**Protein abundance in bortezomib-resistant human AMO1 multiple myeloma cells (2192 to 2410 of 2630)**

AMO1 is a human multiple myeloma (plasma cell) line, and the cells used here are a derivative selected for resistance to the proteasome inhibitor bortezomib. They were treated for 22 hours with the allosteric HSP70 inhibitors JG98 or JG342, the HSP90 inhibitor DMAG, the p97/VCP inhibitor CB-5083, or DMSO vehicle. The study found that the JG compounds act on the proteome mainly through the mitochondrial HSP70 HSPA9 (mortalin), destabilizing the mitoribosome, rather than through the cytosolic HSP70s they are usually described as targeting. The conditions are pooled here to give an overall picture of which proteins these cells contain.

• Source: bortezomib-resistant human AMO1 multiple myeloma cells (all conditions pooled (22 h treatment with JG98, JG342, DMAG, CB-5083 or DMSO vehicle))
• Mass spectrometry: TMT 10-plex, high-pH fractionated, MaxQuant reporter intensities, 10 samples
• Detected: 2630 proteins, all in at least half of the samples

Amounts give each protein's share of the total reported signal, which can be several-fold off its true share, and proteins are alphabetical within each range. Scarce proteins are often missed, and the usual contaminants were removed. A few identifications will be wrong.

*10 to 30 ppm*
• AARSD1 – Alanyl-tRNA editing protein Aarsd1
• ACBD7 – Acyl-CoA-binding domain-containing protein 7
• ACSS1 – Acetyl-coenzyme A synthetase 2-like, mitochondrial
• ADI1 – Acireductone dioxygenase
• AFDN – Afadin
• AGFG1 – Arf-GAP domain and FG repeat-containing protein 1
• AK6 – Adenylate kinase isoenzyme 6
• ALAD – Delta-aminolevulinic acid dehydratase
• ALDH16A1 – Aldehyde dehydrogenase family 16 member A1
• AP3B1 – AP-3 complex subunit beta-1
• ARF1/ARF3 – ADP-ribosylation factor 1
• ARID1A – AT-rich interactive domain-containing protein 1A
• ARMC1 – Armadillo repeat-containing protein 1
• ATXN10 – Ataxin-10
• B4GALT3 – Beta-1,4-galactosyltransferase 3
• BICD2 – Protein bicaudal D homolog 2
• BLOC1S3 – Biogenesis of lysosome-related organelles complex 1 subunit 3
• BNIP1 – Vesicle transport protein SEC20
• BOD1L1 – Biorientation of chromosomes in cell division protein 1-like 1
• BORCS6 – BLOC-1-related complex subunit 6
• BST2 – Bone marrow stromal antigen 2
• BTAF1 – TATA-binding protein-associated factor 172
• BUD23 – 18S rRNA (guanine-N(7))-methyltransferase
• C11orf54 – Ester hydrolase C11orf54
• C9orf78 – Splicing factor C9orf78
• CAPZA2 – F-actin-capping protein subunit alpha-2
• CCDC22 – Coiled-coil domain-containing protein 22
• CCDC50 – Coiled-coil domain-containing protein 50
• CCDC88C – Protein Daple
• CDK2AP2/CDK2AP1 – Cyclin-dependent kinase 2-associated protein 2
• CEND1 – Cell cycle exit and neuronal differentiation protein 1
• CHLSN – Protein cholesin
• CHMP5 – Charged multivesicular body protein 5
• CLCN7 – H(+)/Cl(-) exchange transporter 7
• CLIC2 – Chloride intracellular channel protein 2
• COPE – Coatomer subunit epsilon
• COPS3 – COP9 signalosome complex subunit 3
• CTDP1 – RNA polymerase II subunit A C-terminal domain phosphatase
• CYC1 – Cytochrome c1, heme protein, mitochondrial
• DAP3 – Small ribosomal subunit protein mS29
• DCAF8 – DDB1- and CUL4-associated factor 8
• DDX6 – Probable ATP-dependent RNA helicase DDX6
• DEF6 – Differentially expressed in FDCP 6 homolog
• DHX16 – Pre-mRNA-splicing factor ATP-dependent RNA helicase DHX16
• DLG3 – Disks large homolog 3
• DNAJC11 – DnaJ homolog subfamily C member 11
• DPP7 – Dipeptidyl peptidase 2
• DUS2 – tRNA-dihydrouridine(20) synthase [NAD(P)+]-like
• DUS3L – tRNA-dihydrouridine(47) synthase [NAD(P)(+)]-like
• ECI2 – Enoyl-CoA delta isomerase 2
• EIF2B4 – Translation initiation factor eIF2B subunit delta
• EIF4E2 – Eukaryotic translation initiation factor 4E type 2
• ELP3 – Elongator complex protein 3
• EPS15L1 – Epidermal growth factor receptor substrate 15-like 1
• ERLIN2 – Erlin-2
• ERO1A – ERO1-like protein alpha
• FAU – Ubiquitin-like FUBI-ribosomal protein eS30 fusion protein
• FECH – Ferrochelatase, mitochondrial
• FLOT1 – Flotillin-1
• FNBP1 – Formin-binding protein 1
• FYTTD1 – UAP56-interacting factor
• GALK1 – Galactokinase
• GCN1 – Stalled ribosome sensor GCN1
• GEMIN4 – Gem-associated protein 4
• GEMIN8 – Gem-associated protein 8
• GLYR1 – Cytokine-like nuclear factor N-PAC
• GNB1L – Guanine nucleotide-binding protein subunit beta-like protein 1
• GNL1 – Guanine nucleotide-binding protein-like 1
• GOLGB1 – Golgin subfamily B member 1
• GORASP2 – Golgi reassembly-stacking protein 2
• GRPEL2 – GrpE protein homolog 2, mitochondrial
• GTF2E2 – Transcription initiation factor IIE subunit beta
• HACD2 – Very-long-chain (3R)-3-hydroxyacyl-CoA dehydratase 2
• HDHD5 – Haloacid dehalogenase-like hydrolase domain-containing 5
• HECTD1 – E3 ubiquitin-protein ligase HECTD1
• HGH1 – Protein HGH1 homolog
• HINT2 – Adenosine 5'-monophosphoramidase HINT2
• HIP1R – Huntingtin-interacting protein 1-related protein
• HLA-DQA2 – HLA class II histocompatibility antigen, DQ alpha 2 chain
• HPF1 – Histone PARylation factor 1
• HS1BP3 – HCLS1-binding protein 3
• HSPBP1 – Hsp70-binding protein 1
• ILK – Scaffold protein ILK
• INO80 – Chromatin-remodeling ATPase INO80
• ISCU – Iron-sulfur cluster assembly enzyme ISCU
• ISG15 – Ubiquitin-like protein ISG15
• IWS1 – Protein IWS1 homolog
• KDM3B – Lysine-specific demethylase 3B
• KIF3B – Kinesin-like protein KIF3B
• KLC2 – Kinesin light chain 2
• LAMTOR4 – Ragulator complex protein LAMTOR4
• LAS1L – Ribosomal biogenesis protein LAS1L
• LDB1 – LIM domain-binding protein 1
• LENG9 – Leukocyte receptor cluster member 9
• LRRC14B – Leucine-rich repeat-containing protein 14B
• MAGED2 – Melanoma-associated antigen D2
• MAP4K1 – Mitogen-activated protein kinase kinase kinase kinase 1
• MAPRE2 – Microtubule-associated protein RP/EB family member 2
• MBD1 – Methyl-CpG-binding domain protein 1
• MECR – Enoyl-[acyl-carrier-protein] reductase, mitochondrial
• MED1 – Mediator of RNA polymerase II transcription subunit 1
• MED4 – Mediator of RNA polymerase II transcription subunit 4
• METTL26 – Methyltransferase-like 26
• METTL3 – N(6)-adenosine-methyltransferase catalytic subunit METTL3
• MICALL1 – MICAL-like protein 1
• MIPEP – Mitochondrial intermediate peptidase
• MNAT1 – CDK-activating kinase assembly factor MAT1
• MOGS – Mannosyl-oligosaccharide glucosidase
• MORF4L1 – Mortality factor 4-like protein 1
• MRPL34 – Large ribosomal subunit protein bL34m
• MRPL58 – Large ribosomal subunit protein mL62
• MRPS14 – Small ribosomal subunit protein uS14m
• MRPS15 – Small ribosomal subunit protein uS15m
• MRPS18A – Large ribosomal subunit protein mL66
• MTA1 – Metastasis-associated protein MTA1
• MTIF3 – Translation initiation factor IF-3, mitochondrial
• NCAPD2 – Condensin complex subunit 1
• NCK1 – SH2/SH3 adapter protein NCK1
• NDUFB6 – NADH dehydrogenase [ubiquinone] 1 beta subcomplex subunit 6
• NEK9 – Serine/threonine-protein kinase Nek9
• NIP7 – 60S ribosome subunit biogenesis protein NIP7 homolog
• NIPSNAP2 – Protein NipSnap homolog 2
• NLN – Neurolysin, mitochondrial
• NUDT19 – Acyl-coenzyme A diphosphatase NUDT19
• NUDT2 – Bis(5'-nucleosyl)-tetraphosphatase [asymmetrical]
• NUDT9 – ADP-ribose pyrophosphatase, mitochondrial
• NUP88 – Nuclear pore complex protein Nup88
• OGFR – Opioid growth factor receptor
• OPTN – Optineurin
• OSBP – Oxysterol-binding protein 1
• PAXBP1 – PAX3- and PAX7-binding protein 1
• PCCB – Propionyl-CoA carboxylase beta chain, mitochondrial
• PDCD4 – Programmed cell death protein 4
• PDXDC1 – Pyridoxal-dependent decarboxylase domain-containing protein 1
• PEX19 – Peroxisomal biogenesis factor 19
• PHF3 – PHD finger protein 3
• PI4KB – Phosphatidylinositol 4-kinase beta
• PLK1 – Serine/threonine-protein kinase PLK1
• POGK – Pogo transposable element with KRAB domain
• PPA2 – Inorganic pyrophosphatase 2, mitochondrial
• PPP1R18 – Phostensin
• PPP1R21 – Protein phosphatase 1 regulatory subunit 21
• PPP2CA – Serine/threonine-protein phosphatase 2A catalytic subunit alpha isoform
• PREB – Guanine nucleotide-exchange factor SEC12
• PSMF1 – Proteasome inhibitor PI31 subunit
• PSMG1 – Proteasome assembly chaperone 1
• PTRHD1 – Putative peptidyl-tRNA hydrolase PTRHD1
• PYGB – Glycogen phosphorylase, brain form
• PYM1 – Partner of Y14 and mago
• QRICH1 – Transcriptional regulator QRICH1
• QSOX2 – Sulfhydryl oxidase 2
• QTRT1 – Queuine tRNA-ribosyltransferase catalytic subunit 1
• RAB1B/RAB1C – Ras-related protein Rab-1B
• RABEP2 – Rab GTPase-binding effector protein 2
• RABEPK – Rab9 effector protein with kelch motifs
• RABGAP1 – Rab GTPase-activating protein 1
• RANBP3 – Ran-binding protein 3
• RASA3 – Ras GTPase-activating protein 3
• RBM33 – RNA-binding protein 33
• RBM6 – RNA-binding protein 6
• RCN3 – Reticulocalbin-3
• RCOR1 – REST corepressor 1
• RECQL4 – ATP-dependent DNA helicase Q4
• RHOG – Rho-related GTP-binding protein RhoG
• RIOX2 – Ribosomal oxygenase 2
• RNPEP – Aminopeptidase B
• ROMO1 – Reactive oxygen species modulator 1
• RPAP3 – RNA polymerase II-associated protein 3
• RPP30 – Ribonuclease P protein subunit p30
• RPP38 – Ribonuclease P protein subunit p38
• RRM2 – Ribonucleoside-diphosphate reductase subunit M2
• RRP8 – Ribosomal RNA-processing protein 8
• RTCA – RNA 3'-terminal phosphate cyclase
• RUFY1 – RUN and FYVE domain-containing protein 1
• S100A6 – Protein S100-A6
• SAMHD1 – Deoxynucleoside triphosphate triphosphohydrolase SAMHD1
• SCNM1 – Sodium channel modifier 1
• SDAD1 – Protein SDA1 homolog
• SDF4 – 45 kDa calcium-binding protein
• SDHAF2 – Succinate dehydrogenase assembly factor 2, mitochondrial
• SEC23A – Protein transport protein Sec23A
• SEC63 – Translocation protein SEC63 homolog
• SELPLG – P-selectin glycoprotein ligand 1
• SETD3 – Actin-histidine N-methyltransferase
• SF3B5 – Splicing factor 3B subunit 5
• SLAIN1 – SLAIN motif-containing protein 1
• SMAP2 – Stromal membrane-associated protein 2
• SMARCAD1 – SWI/SNF-related matrix-associated actin-dependent regulator of chromatin subfamily A containing DEAD/H box 1
• SNAP23 – Synaptosomal-associated protein 23
• SRPRA – Signal recognition particle receptor subunit alpha
• SRXN1 – Sulfiredoxin-1
• SSR4 – Translocon-associated protein subunit delta
• SSU72 – RNA polymerase II subunit A C-terminal domain phosphatase SSU72
• STAG1 – Cohesin subunit SA-1
• SURF2 – Surfeit locus protein 2
• TACO1 – Translational activator of cytochrome c oxidase 1
• TAF10 – Transcription initiation factor TFIID subunit 10
• TBCE – Tubulin-specific chaperone E
• TEX264 – Testis-expressed protein 264
• TFG – Protein TFG
• THEM6 – Protein THEM6
• THOC7 – THO complex subunit 7
• TMED4 – Transmembrane emp24 domain-containing protein 4
• TMEM109 – Voltage-gated monoatomic cation channel TMEM109
• TMEM209 – Transmembrane protein 209
• TMEM9/TMEM9B – Proton-transporting V-type ATPase complex assembly regulator TMEM9
• TOMM22 – Mitochondrial import receptor subunit TOM22 homolog
• TONSL – Tonsoku-like protein
• TUBB1 – Tubulin beta-1 chain
• TUBB3 – Tubulin beta-3 chain
• TXN2 – Thioredoxin, mitochondrial
• TXNRD2 – Thioredoxin reductase 2, mitochondrial
• UBA5 – Ubiquitin-like modifier-activating enzyme 5
• UBE3A – Ubiquitin-protein ligase E3A
• UGDH – UDP-glucose 6-dehydrogenase
• USP36 – Ubiquitin carboxyl-terminal hydrolase 36
• VAMP8 – Vesicle-associated membrane protein 8
• ZNF598 – E3 ubiquitin-protein ligase ZNF598
• ZNG1A/ZNG1B/ZNG1E/… – Zinc-regulated GTPase metalloprotein activator 1A